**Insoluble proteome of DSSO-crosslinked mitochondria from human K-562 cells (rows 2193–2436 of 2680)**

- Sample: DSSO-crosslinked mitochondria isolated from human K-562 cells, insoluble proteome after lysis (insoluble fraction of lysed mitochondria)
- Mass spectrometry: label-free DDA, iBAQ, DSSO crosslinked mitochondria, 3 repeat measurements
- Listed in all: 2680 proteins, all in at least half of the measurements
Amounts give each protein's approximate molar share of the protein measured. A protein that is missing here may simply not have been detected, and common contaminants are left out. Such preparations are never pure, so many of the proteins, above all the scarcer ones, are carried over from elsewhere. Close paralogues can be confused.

GGCX (Vitamin K-dependent gamma-carboxylase) [P38435]: 10 ppm, known location: endoplasmic reticulum; AHSA1 (Activator of 90 kDa heat shock protein ATPase homolog 1) [O95433]: 10 ppm, known location: cytoplasm and cytosol; MRPS24 (Small ribosomal subunit protein uS3m) [Q96EL2]: 10 ppm, known location: mitochondrion; GIPC1 (PDZ domain-containing protein GIPC1) [O14908]: 10 ppm, known location: cytoplasm and membrane; KIF14 (Kinesin-like protein KIF14) [Q15058]: 9.9 ppm, known location: nucleus and cytoplasm; NUP62 (Nuclear pore glycoprotein p62) [P37198]: 9.9 ppm, known location: nucleus and nuclear pore complex; ISCU (Iron-sulfur cluster assembly enzyme ISCU) [Q9H1K1]: 9.9 ppm, known location: mitochondrion and cytoplasm; VPS45 (Vacuolar protein sorting-associated protein 45) [Q9NRW7]: 9.8 ppm, known location: Golgi and endosome membrane; NOB1 (RNA-binding protein NOB1) [Q9ULX3]: 9.8 ppm, known location: nucleus; DHTKD1 (2-oxoadipate dehydrogenase complex component E1) [Q96HY7]: 9.8 ppm, known location: mitochondrion; PGAP6 (Post-GPI attachment to proteins factor 6) [Q9HCN3]: 9.8 ppm, known location: cell membrane and lysosome; CKMT1A (Creatine kinase U-type, mitochondrial) [P12532]: 9.7 ppm, known location: mitochondrion.
CA8 (Carbonic anhydrase-related protein) [P35219]: 9.7 ppm; PRORP (Mitochondrial ribonuclease P catalytic subunit) [O15091]: 9.7 ppm, known location: mitochondrion; CTTN (Src substrate cortactin) [Q14247]: 9.6 ppm, known location: cytoplasm and cytoskeleton; FAHD2A (Oxaloacetate tautomerase FAHD2A, mitochondrial) [Q96GK7]: 9.6 ppm, known location: mitochondrion; MXRA8 (Matrix remodeling-associated protein 8) [Q9BRK3]: 9.6 ppm, known location: cell membrane and cell junction; KMT2C (Histone-lysine N-methyltransferase 2C) [Q8NEZ4]: 9.5 ppm, known location: nucleus; ST3GAL4 (CMP-N-acetylneuraminate-beta-galactosamide-alpha-2,3-sialyltransferase 4) [Q11206]: 9.5 ppm, known location: Golgi and secreted; TMEM68 (DGAT1/2-independent enzyme synthesizing storage lipids) [Q96MH6]: 9.5 ppm, known location: endoplasmic reticulum; MARS2 (Methionine--tRNA ligase, mitochondrial) [Q96GW9]: 9.5 ppm, known location: mitochondrion; CNDP2 (Cytosolic non-specific dipeptidase) [Q96KP4]: 9.5 ppm, known location: cytoplasm; GOLPH3 (Golgi phosphoprotein 3) [Q9H4A6]: 9.5 ppm, known location: Golgi and mitochondrion; C6orf89 (Bombesin receptor-activated protein C6orf89) [Q6UWU4]: 9.4 ppm, known location: Golgi and midbody.
ACADSB (Short/branched chain specific acyl-CoA dehydrogenase, mitochondrial) [P45954]: 9.3 ppm, known location: mitochondrion; DNAJC7 (DnaJ homolog subfamily C member 7) [Q99615]: 9.3 ppm, known location: cytoplasm and nucleus; NLN (Neurolysin, mitochondrial) [Q9BYT8]: 9.3 ppm, known location: mitochondrion and cytoplasm; PRMT3 (Protein arginine N-methyltransferase 3) [O60678]: 9.2 ppm, known location: cytoplasm and cytosol; MON1B (Vacuolar fusion protein MON1 homolog B) [Q7L1V2]: 9.2 ppm; MACO1 (Macoilin) [Q8N5G2]: 9.2 ppm, known location: nucleus and cell projection; GPR107 (Protein GPR107) [Q5VW38]: 9.2 ppm, known location: cell membrane and Golgi; ACACA (Acetyl-CoA carboxylase 1) [Q13085]: 9.2 ppm, known location: cytoplasm and cytosol; BCKDK (Branched-chain alpha-ketoacid dehydrogenase kinase) [O14874]: 9.1 ppm, known location: mitochondrion; GCAT (2-amino-3-ketobutyrate coenzyme A ligase, mitochondrial) [O75600]: 9.1 ppm, known location: mitochondrion and nucleus; REXO2 (Oligoribonuclease, mitochondrial) [Q9Y3B8]: 9.1 ppm, known location: mitochondrion and cytoplasm; NT5DC3 (5'-nucleotidase domain-containing protein 3) [Q86UY8]: 9.1 ppm.
RTN1 (Reticulon-1) [Q16799]: 9.1 ppm, known location: endoplasmic reticulum and Golgi; EIF5 (Eukaryotic translation initiation factor 5) [P55010]: 9.1 ppm, known location: cytoplasm; SPR (Sepiapterin reductase) [P35270]: 9 ppm, known location: cytoplasm; AIMP2 (Aminoacyl tRNA synthase complex-interacting multifunctional protein 2) [Q13155]: 9 ppm, known location: cytoplasm and cytosol; ABCC10 (ATP-binding cassette sub-family C member 10) [Q5T3U5]: 8.9 ppm, known location: cell membrane and basolateral cell membrane; PRSS8 (Prostasin) [Q16651]: 8.9 ppm, known location: cell membrane and secreted; KIF2A (Kinesin-like protein KIF2A) [O00139]: 8.9 ppm, known location: cytoplasm and cytoskeleton; GDPD1 (Lysophospholipase D GDPD1) [Q8N9F7]: 8.9 ppm, known location: cytoplasm and membrane; SH3GLB2 (Endophilin-B2) [Q9NR46]: 8.9 ppm, known location: cytoplasm; CTSF (Cathepsin F) [Q9UBX1]: 8.9 ppm, known location: lysosome; LEPR (Leptin receptor) [P48357]: 8.9 ppm, known location: cell membrane and basolateral cell membrane; SLC25A46 (Mitochondrial outer membrane protein SLC25A46) [Q96AG3]: 8.9 ppm, known location: mitochondrion.
SDHAF3 (Succinate dehydrogenase assembly factor 3, mitochondrial) [Q9NRP4]: 8.8 ppm, known location: mitochondrion; ANTKMT (Adenine nucleotide translocase lysine N-methyltransferase) [Q9BQD7]: 8.8 ppm, known location: mitochondrion; PDLIM1 (PDZ and LIM domain protein 1) [O00151]: 8.8 ppm, known location: cytoplasm and cytoskeleton; DDR1 (Epithelial discoidin domain-containing receptor 1) [Q08345]: 8.8 ppm, known location: cell membrane and secreted; COPA (Coatomer subunit alpha) [P53621]: 8.8 ppm, known location: cytoplasm and Golgi; MBOAT1 (Membrane-bound glycerophospholipid O-acyltransferase 1) [Q6ZNC8]: 8.7 ppm, known location: endoplasmic reticulum; PLXNB2 (Plexin-B2) [O15031]: 8.7 ppm, known location: cell membrane; THG1L (Probable tRNA(His) guanylyltransferase) [Q9NWX6]: 8.7 ppm, known location: cytoplasm and mitochondrion; MGAT5 (Alpha-1,6-mannosylglycoprotein 6-beta-N-acetylglucosaminyltransferase A) [Q09328]: 8.7 ppm, known location: Golgi and secreted; ECE1 (Endothelin-converting enzyme 1) [P42892]: 8.7 ppm, known location: cell membrane; CTPS1 (CTP synthase 1) [P17812]: 8.7 ppm, known location: cytoplasm and cytosol; USP20 (Ubiquitin carboxyl-terminal hydrolase 20) [Q9Y2K6]: 8.6 ppm, known location: cytoplasm and endoplasmic reticulum.
EIF3G (Eukaryotic translation initiation factor 3 subunit G) [O75821]: 8.6 ppm, known location: cytoplasm and nucleus; NACA (Nascent polypeptide-associated complex subunit alpha, muscle-specific form) [E9PAV3]: 8.6 ppm, known location: cytoplasm and nucleus; CCNB2 (G2/mitotic-specific cyclin-B2) [O95067]: 8.6 ppm; B3GNT2 (N-acetyllactosaminide beta-1,3-N-acetylglucosaminyltransferase 2) [Q9NY97]: 8.6 ppm, known location: Golgi; DPY19L1 (Protein C-mannosyl-transferase DPY19L1) [Q2PZI1]: 8.6 ppm, known location: endoplasmic reticulum; GPR180 (Integral membrane protein GPR180) [Q86V85]: 8.5 ppm, known location: membrane; HNRNPDL (Heterogeneous nuclear ribonucleoprotein D-like) [O14979]: 8.5 ppm, known location: nucleus and cytoplasm; TMEM63B (Mechanosensitive cation channel TMEM63B) [Q5T3F8]: 8.5 ppm, known location: cell membrane and endoplasmic reticulum; SELENOF (Selenoprotein F) [O60613]: 8.5 ppm, known location: endoplasmic reticulum; PSMC1 (26S proteasome regulatory subunit 4) [P62191]: 8.4 ppm, known location: cytoplasm and nucleus; CLASP2 (CLIP-associating protein 2) [O75122]: 8.4 ppm, known location: cytoplasm and cytoskeleton; RPA3 (Replication protein A 14 kDa subunit) [P35244]: 8.4 ppm, known location: nucleus.
SLC12A6/SLC12A4 (Solute carrier family 12 member 6) [Q9UHW9]: 8.4 ppm, known location: cell membrane and basolateral cell membrane; DDX19A/DDX19B (ATP-dependent RNA helicase DDX19A) [Q9NUU7]: 8.4 ppm, known location: cytoplasm and nucleus; MFN1 (Mitofusin-1) [Q8IWA4]: 8.3 ppm, known location: mitochondrion and cytoplasm; TMEM209 (Transmembrane protein 209) [Q96SK2]: 8.3 ppm, known location: membrane and nucleus; HMGCS1 (Hydroxymethylglutaryl-CoA synthase, cytoplasmic) [Q01581]: 8.2 ppm, known location: cytoplasm; ATP1B2 (Sodium/potassium-transporting ATPase subunit beta-2) [P14415]: 8.2 ppm, known location: cell membrane; LMF2 (Lipase maturation factor 2) [Q9BU23]: 8.2 ppm, known location: endoplasmic reticulum; ATF6 (Cyclic AMP-dependent transcription factor ATF-6 alpha) [P18850]: 8.2 ppm, known location: endoplasmic reticulum and Golgi; SUGT1 (Protein SGT1 homolog) [Q9Y2Z0]: 8.2 ppm, known location: cytoplasm and nucleus; ARHGEF2 (Rho guanine nucleotide exchange factor 2) [Q92974]: 8.2 ppm, known location: cytoplasm and cytoskeleton; ACVR1 (Activin receptor type-1) [Q04771]: 8.2 ppm, known location: membrane; WDR48 (WD repeat-containing protein 48) [Q8TAF3]: 8.1 ppm, known location: nucleus and cytoplasm.
IGSF8 (Immunoglobulin superfamily member 8) [Q969P0]: 8.1 ppm, known location: cell membrane; GRAMD1A (Protein Aster-A) [Q96CP6]: 8.1 ppm, known location: endoplasmic reticulum and cell membrane; REPS1 (RalBP1-associated Eps domain-containing protein 1) [Q96D71]: 8.1 ppm, known location: membrane and clathrin-coated pit; PSMD8 (26S proteasome non-ATPase regulatory subunit 8) [P48556]: 8.1 ppm; SGSH (N-sulphoglucosamine sulphohydrolase) [P51688]: 8.1 ppm, known location: lysosome; RPA1 (Replication protein A 70 kDa DNA-binding subunit) [P27694]: 8 ppm, known location: nucleus and pml body; NONO (Non-POU domain-containing octamer-binding protein) [Q15233]: 8 ppm, known location: nucleus and nucleolus; EIF4G1 (Eukaryotic translation initiation factor 4 gamma 1) [Q04637]: 8 ppm, known location: cytoplasm and nucleus; HSPA13 (Heat shock 70 kDa protein 13) [P48723]: 8 ppm, known location: microsome and endoplasmic reticulum; GOLGA2 (Golgin subfamily A member 2) [Q08379]: 8 ppm, known location: Golgi and endoplasmic reticulum; PUF60 (Poly(U)-binding-splicing factor PUF60) [Q9UHX1]: 8 ppm, known location: nucleus; PSMD6 (26S proteasome non-ATPase regulatory subunit 6) [Q15008]: 7.9 ppm.
PHGDH (D-3-phosphoglycerate dehydrogenase) [O43175]: 7.9 ppm; UBAP2L (Ubiquitin-associated protein 2-like) [Q14157]: 7.9 ppm, known location: nucleus and chromosome; TMEM59 (Transmembrane protein 59) [Q9BXS4]: 7.9 ppm, known location: late endosome membrane and lysosome; FKBP3 (Peptidyl-prolyl cis-trans isomerase FKBP3) [Q00688]: 7.9 ppm, known location: nucleus; ADD1 (Alpha-adducin) [P35611]: 7.8 ppm, known location: cytoplasm and cytoskeleton; MPP2 (MAGUK p55 subfamily member 2) [Q14168]: 7.8 ppm, known location: cytoplasm and cytoskeleton; ISCA2 (Iron-sulfur cluster assembly 2 homolog, mitochondrial) [Q86U28]: 7.8 ppm, known location: mitochondrion; DNAJB14 (DnaJ homolog subfamily B member 14) [Q8TBM8]: 7.8 ppm, known location: endoplasmic reticulum and nucleus; KIF5B (Kinesin-1 heavy chain) [P33176]: 7.8 ppm, known location: cytoplasm and cytoskeleton; CHPF (Chondroitin sulfate synthase 2) [Q8IZ52]: 7.8 ppm, known location: Golgi and cytoplasm; MICU2 (Calcium uptake protein 2, mitochondrial) [Q8IYU8]: 7.8 ppm, known location: mitochondrion; SMPD2 (Sphingomyelin phosphodiesterase 2) [O60906]: 7.7 ppm, known location: cell membrane.
SRPK1 (SRSF protein kinase 1) [Q96SB4]: 7.7 ppm, known location: cytoplasm and nucleus; ST7 (Suppressor of tumorigenicity 7 protein) [Q9NRC1]: 7.7 ppm, known location: membrane; LDLR (Low-density lipoprotein receptor) [P01130]: 7.7 ppm, known location: cell membrane and membrane; PSMG1 (Proteasome assembly chaperone 1) [O95456]: 7.7 ppm, known location: cytoplasm and endoplasmic reticulum; SLC44A2 (Choline transporter-like protein 2) [Q8IWA5]: 7.6 ppm, known location: cell membrane and mitochondrion; ECHDC3 (Enoyl-CoA hydratase domain-containing protein 3, mitochondrial) [Q96DC8]: 7.6 ppm, known location: mitochondrion; RNF121 (E3 ubiquitin ligase RNF121) [Q9H920]: 7.6 ppm, known location: endoplasmic reticulum; FAH (Fumarylacetoacetase) [P16930]: 7.6 ppm; PPP1R9B (Neurabin-2) [Q96SB3]: 7.6 ppm, known location: cytoplasm and cytoskeleton; PPP1R16A (Protein phosphatase 1 regulatory subunit 16A) [Q96I34]: 7.6 ppm, known location: cell membrane; DRG1 (Developmentally-regulated GTP-binding protein 1) [Q9Y295]: 7.6 ppm, known location: nucleus and cytoplasm; SET/SETSIP (Protein SET) [Q01105]: 7.5 ppm, known location: cytoplasm and cytosol.
RBM14 (RNA-binding protein 14) [Q96PK6]: 7.5 ppm, known location: nucleus and nucleolus; LMBR1 (Limb region 1 protein homolog) [Q8WVP7]: 7.5 ppm, known location: membrane; POLRMT (DNA-directed RNA polymerase, mitochondrial) [O00411]: 7.5 ppm, known location: mitochondrion; PRMT5 (Protein arginine N-methyltransferase 5) [O14744]: 7.4 ppm, known location: cytoplasm and nucleus; ECHDC1 (Ethylmalonyl-CoA decarboxylase) [Q9NTX5]: 7.4 ppm, known location: cytoplasm and cytosol; C1orf43 (Protein C1orf43) [Q9BWL3]: 7.4 ppm, known location: membrane and Golgi; MFSD3 (Major facilitator superfamily domain-containing protein 3) [Q96ES6]: 7.4 ppm, known location: membrane; SMAP2 (Stromal membrane-associated protein 2) [Q8WU79]: 7.4 ppm, known location: cytoplasm; GFM2 (Ribosome-releasing factor 2, mitochondrial) [Q969S9]: 7.4 ppm, known location: mitochondrion; USP10 (Ubiquitin carboxyl-terminal hydrolase 10) [Q14694]: 7.4 ppm, known location: cytoplasm and nucleus; NUP93 (Nuclear pore complex protein Nup93) [Q8N1F7]: 7.4 ppm, known location: nucleus and nuclear pore complex; DEGS1 (Sphingolipid delta(4)-desaturase DES1) [O15121]: 7.4 ppm, known location: mitochondrion and endoplasmic reticulum.
STAT5A (Signal transducer and activator of transcription 5A) [P42229]: 7.4 ppm, known location: cytoplasm and nucleus; MTFR2 (Mitochondrial fission regulator 2) [Q6P444]: 7.3 ppm, known location: mitochondrion; NDUFAF7 (Protein arginine methyltransferase NDUFAF7, mitochondrial) [Q7L592]: 7.3 ppm, known location: mitochondrion; TMEM165 (Putative divalent cation/proton antiporter TMEM165) [Q9HC07]: 7.3 ppm, known location: Golgi; SLC9A6 (Sodium/hydrogen exchanger 6) [Q92581]: 7.3 ppm, known location: endosome membrane and recycling endosome membrane; SLC33A1 (Acetyl-coenzyme A transporter 1) [O00400]: 7.3 ppm, known location: endoplasmic reticulum; SLC25A40 (Mitochondrial glutathione transporter SLC25A40) [Q8TBP6]: 7.3 ppm, known location: mitochondrion; NAMPT (Nicotinamide phosphoribosyltransferase) [P43490]: 7.2 ppm, known location: nucleus and cytoplasm; XPO1 (Exportin-1) [O14980]: 7.2 ppm, known location: cytoplasm and nucleus; ENDOD1 (Endonuclease domain-containing 1 protein) [O94919]: 7.2 ppm, known location: secreted; TMEM63A (Mechanosensitive cation channel TMEM63A) [O94886]: 7.2 ppm, known location: lysosome and early endosome membrane; SEC16A (Protein transport protein Sec16A) [O15027]: 7.2 ppm, known location: endoplasmic reticulum and Golgi.
EIF3C/EIF3CL (Eukaryotic translation initiation factor 3 subunit C) [Q99613]: 7.2 ppm, known location: cytoplasm; ANTXR2 (Anthrax toxin receptor 2) [P58335]: 7.2 ppm, known location: cell membrane and endoplasmic reticulum; HSD17B8 ((3R)-3-hydroxyacyl-CoA dehydrogenase) [Q92506]: 7.2 ppm, known location: mitochondrion; NFXL1 (NF-X1-type zinc finger protein NFXL1) [Q6ZNB6]: 7.1 ppm, known location: membrane; FLAD1 (FAD synthase) [Q8NFF5]: 7.1 ppm, known location: mitochondrion and cytoplasm; EIF3D (Eukaryotic translation initiation factor 3 subunit D) [O15371]: 7.1 ppm, known location: cytoplasm; SLC39A6 (Zinc transporter ZIP6) [Q13433]: 7.1 ppm, known location: cell membrane and cell projection; PFKL (ATP-dependent 6-phosphofructokinase, liver type) [P17858]: 7.1 ppm, known location: cytoplasm; WARS2 (Tryptophan--tRNA ligase, mitochondrial) [Q9UGM6]: 7.1 ppm, known location: mitochondrion; HIP1R (Huntingtin-interacting protein 1-related protein) [O75146]: 7.1 ppm, known location: cytoplasm and perinuclear region; MPV17L2 (Mpv17-like protein 2) [Q567V2]: 7.1 ppm, known location: membrane and mitochondrion; ATXN10 (Ataxin-10) [Q9UBB4]: 7 ppm, known location: cytoplasm and perinuclear region.
PCCB (Propionyl-CoA carboxylase beta chain, mitochondrial) [P05166]: 7 ppm, known location: mitochondrion; SEPTIN8 (Septin-8) [Q92599]: 7 ppm, known location: cytoplasm and cytoskeleton; HGS (Hepatocyte growth factor-regulated tyrosine kinase substrate) [O14964]: 7 ppm, known location: cytoplasm and early endosome membrane; SERPINB6 (Serpin B6) [P35237]: 7 ppm, known location: cytoplasm; DDB1 (DNA damage-binding protein 1) [Q16531]: 7 ppm, known location: cytoplasm and nucleus; SON (Protein SON) [P18583]: 7 ppm, known location: nucleus; CD2AP (CD2-associated protein) [Q9Y5K6]: 7 ppm, known location: cytoplasm and cytoskeleton; ZRANB2 (Zinc finger Ran-binding domain-containing protein 2) [O95218]: 6.9 ppm, known location: nucleus; KIAA0319L (Dyslexia-associated protein KIAA0319-like protein) [Q8IZA0]: 6.9 ppm, known location: cytoplasmic granule membrane and Golgi; LIAS (Lipoyl synthase, mitochondrial) [O43766]: 6.9 ppm, known location: mitochondrion; ISYNA1 (Inositol-3-phosphate synthase 1) [Q9NPH2]: 6.9 ppm, known location: cytoplasm; MAVS (Mitochondrial antiviral-signaling protein) [Q7Z434]: 6.9 ppm, known location: mitochondrion and peroxisome.
OSBPL3 (Oxysterol-binding protein-related protein 3) [Q9H4L5]: 6.9 ppm, known location: endoplasmic reticulum and cytoplasm; TGFBR1 (TGF-beta receptor type-1) [P36897]: 6.9 ppm, known location: cell membrane and cell junction; TNIK (TRAF2 and NCK-interacting protein kinase) [Q9UKE5]: 6.9 ppm, known location: nucleus and cytoplasm; STARD3 (StAR-related lipid transfer protein 3) [Q14849]: 6.8 ppm, known location: late endosome membrane; EXD2 (Exonuclease 3'-5' domain-containing protein 2) [Q9NVH0]: 6.8 ppm, known location: mitochondrion and nucleus; SNX6 (Sorting nexin-6) [Q9UNH7]: 6.8 ppm, known location: early endosome and early endosome membrane; CAD (Multifunctional protein CAD) [P27708]: 6.8 ppm, known location: cytoplasm and nucleus; MMP15 (Matrix metalloproteinase-15) [P51511]: 6.8 ppm, known location: membrane; CCDC90B (Coiled-coil domain-containing protein 90B, mitochondrial) [Q9GZT6]: 6.7 ppm, known location: mitochondrion; GGT7 (Glutathione hydrolase 7) [Q9UJ14]: 6.7 ppm, known location: membrane; PTRH1 (Peptidyl-tRNA hydrolase) [Q86Y79]: 6.7 ppm; CSNK2A1/CSNK2A3 (Casein kinase II subunit alpha) [P68400]: 6.7 ppm, known location: nucleus.
ACBD5 (Acyl-CoA-binding domain-containing protein 5) [Q5T8D3]: 6.7 ppm, known location: peroxisome; PNPLA6 (Patatin-like phospholipase domain-containing protein 6) [Q8IY17]: 6.7 ppm, known location: endoplasmic reticulum; USP6NL (USP6 N-terminal-like protein) [Q92738]: 6.6 ppm, known location: Golgi and cytoplasmic vesicle; MYH14 (Myosin-14) [Q7Z406]: 6.6 ppm; DMTN (Dematin) [Q08495]: 6.5 ppm, known location: cytoplasm and cytosol; SMG1 (Serine/threonine-protein kinase SMG1) [Q96Q15]: 6.5 ppm, known location: nucleus and cytoplasm; EFHD2/EFHD1 (EF-hand domain-containing protein D2) [Q96C19]: 6.5 ppm, known location: membrane raft; EIF2B3 (Translation initiation factor eIF2B subunit gamma) [Q9NR50]: 6.5 ppm, known location: cytoplasm and cytosol; TNPO1/TNPO2 (Transportin-1) [Q92973]: 6.5 ppm, known location: cytoplasm and nucleus; TDRKH (Tudor and KH domain-containing protein) [Q9Y2W6]: 6.5 ppm, known location: cytoplasm and mitochondrion; DOCK8 (Dedicator of cytokinesis protein 8) [Q8NF50]: 6.5 ppm, known location: cytoplasm and cell membrane; CPNE8 (Copine-8) [Q86YQ8]: 6.5 ppm.
LRCH4 (Leucine-rich repeat and calponin homology domain-containing protein 4) [O75427]: 6.4 ppm, known location: cell membrane; SLC25A42 (Mitochondrial coenzyme A transporter SLC25A42) [Q86VD7]: 6.4 ppm, known location: mitochondrion; GET4 (Golgi to ER traffic protein 4 homolog) [Q7L5D6]: 6.4 ppm, known location: cytoplasm and cytosol; NDST1 (Bifunctional heparan sulfate N-deacetylase/N-sulfotransferase 1) [P52848]: 6.4 ppm, known location: Golgi; DYNC1LI1 (Cytoplasmic dynein 1 light intermediate chain 1) [Q9Y6G9]: 6.4 ppm, known location: cytoplasm and chromosome; ST6GALNAC1 (Alpha-N-acetylgalactosaminide alpha-2,6-sialyltransferase 1) [Q9NSC7]: 6.4 ppm, known location: Golgi; TTC1 (Tetratricopeptide repeat protein 1) [Q99614]: 6.4 ppm; DNAJC16 (DnaJ homolog subfamily C member 16) [Q9Y2G8]: 6.3 ppm, known location: endoplasmic reticulum; DYNC1H1 (Cytoplasmic dynein 1 heavy chain 1) [Q14204]: 6.3 ppm, known location: cytoplasm and cytoskeleton; LACTB2 (Endoribonuclease LACTB2) [Q53H82]: 6.3 ppm, known location: mitochondrion; PARP1 (Poly [ADP-ribose] polymerase 1) [P09874]: 6.3 ppm, known location: chromosome and nucleus; LRCH3 (DISP complex protein LRCH3) [Q96II8]: 6.3 ppm, known location: cytoplasm.
PRKAR2B (cAMP-dependent protein kinase type II-beta regulatory subunit) [P31323]: 6.3 ppm, known location: cytoplasm and cell membrane; MATR3 (Matrin-3) [P43243]: 6.3 ppm, known location: nucleus; HIC2 (Hypermethylated in cancer 2 protein) [Q96JB3]: 6.3 ppm, known location: nucleus; CDK5RAP1 (Mitochondrial tRNA methylthiotransferase CDK5RAP1) [Q96SZ6]: 6.3 ppm, known location: mitochondrion; CDK5 (Cyclin-dependent kinase 5) [Q00535]: 6.2 ppm, known location: cytoplasm and nucleus; HERPUD2 (Homocysteine-responsive endoplasmic reticulum-resident ubiquitin-like domain member 2 protein) [Q9BSE4]: 6.2 ppm, known location: membrane; RAB32 (Ras-related protein Rab-32) [Q13637]: 6.2 ppm, known location: mitochondrion and cytoplasmic vesicle; CDK17/CDK16 (Cyclin-dependent kinase 17) [Q00537]: 6.2 ppm; G3BP2 (Ras GTPase-activating protein-binding protein 2) [Q9UN86]: 6.2 ppm, known location: cytoplasm and stress granule; PIEZO1 (Piezo-type mechanosensitive ion channel component 1) [Q92508]: 6.1 ppm, known location: endoplasmic reticulum and cell membrane; LAMB1 (Laminin subunit beta-1) [P07942]: 6.1 ppm, known location: secreted and extracellular space; UMPS (Uridine 5'-monophosphate synthase) [P11172]: 6.1 ppm.
TLN1 (Talin-1) [Q9Y490]: 6.1 ppm, known location: cell projection and ruffle membrane; ATP2B3 (Plasma membrane calcium-transporting ATPase 3) [Q16720]: 6 ppm, known location: cell membrane and presynaptic cell membrane; ILF2 (Interleukin enhancer-binding factor 2) [Q12905]: 6 ppm, known location: nucleus and nucleolus; STK16 (Serine/threonine-protein kinase 16) [O75716]: 6 ppm, known location: cytoplasm and perinuclear region; CSNK1A1 (Casein kinase I isoform alpha) [P48729]: 6 ppm, known location: cytoplasm and cytoskeleton; CSNK1G3 (Casein kinase I isoform gamma-3) [Q9Y6M4]: 6 ppm, known location: cytoplasm; ITPR2 (Inositol 1,4,5-trisphosphate-gated calcium channel ITPR2) [Q14571]: 6 ppm, known location: endoplasmic reticulum and cytoplasmic vesicle; IL27RA (Interleukin-27 receptor subunit alpha) [Q6UWB1]: 5.9 ppm, known location: membrane; DLG3 (Disks large homolog 3) [Q92796]: 5.9 ppm; LPGAT1 (Acyl-CoA:lysophosphatidylglycerol acyltransferase 1) [Q92604]: 5.9 ppm, known location: endoplasmic reticulum; PSMC3 (26S proteasome regulatory subunit 6A) [P17980]: 5.8 ppm, known location: cytoplasm and nucleus; SLC4A7 (Sodium bicarbonate cotransporter 3) [Q9Y6M7]: 5.8 ppm, known location: basolateral cell membrane and apical cell membrane.
METTL15 (12S rRNA N(4)-cytidine methyltransferase METTL15) [A6NJ78]: 5.8 ppm, known location: mitochondrion; NUDT21 (Cleavage and polyadenylation specificity factor subunit 5) [O43809]: 5.8 ppm, known location: nucleus and cytoplasm; PLIN3 (Perilipin-3) [O60664]: 5.8 ppm, known location: lipid droplet and endosome membrane; PDK1 ([Pyruvate dehydrogenase (acetyl-transferring)] kinase isozyme 1, mitochondrial) [Q15118]: 5.8 ppm, known location: mitochondrion; MIPEP (Mitochondrial intermediate peptidase) [Q99797]: 5.8 ppm, known location: mitochondrion; ELOB (Elongin-B) [Q15370]: 5.8 ppm, known location: nucleus; ALDH4A1 (Delta-1-pyrroline-5-carboxylate dehydrogenase, mitochondrial) [P30038]: 5.8 ppm, known location: mitochondrion; RTN4IP1 (NAD(P)H oxidoreductase RTN4IP1, mitochondrial) [Q8WWV3]: 5.7 ppm, known location: mitochondrion; SFXN5 (Sideroflexin-5) [Q8TD22]: 5.7 ppm, known location: mitochondrion; LRRC8D (Volume-regulated anion channel subunit LRRC8D) [Q7L1W4]: 5.7 ppm, known location: cell membrane and endoplasmic reticulum; DAAM1 (Disheveled-associated activator of morphogenesis 1) [Q9Y4D1]: 5.7 ppm, known location: cytoplasm and cytoskeleton; ARHGAP1 (Rho GTPase-activating protein 1) [Q07960]: 5.6 ppm, known location: cytoplasm.
AUH (Methylglutaconyl-CoA hydratase, mitochondrial) [Q13825]: 5.6 ppm, known location: mitochondrion; STK24 (Serine/threonine-protein kinase 24) [Q9Y6E0]: 5.5 ppm, known location: cytoplasm and nucleus; RAB4B (Ras-related protein Rab-4B) [P61018]: 5.5 ppm, known location: cell membrane and early endosome membrane; ACAD8 (Isobutyryl-CoA dehydrogenase, mitochondrial) [Q9UKU7]: 5.5 ppm, known location: mitochondrion.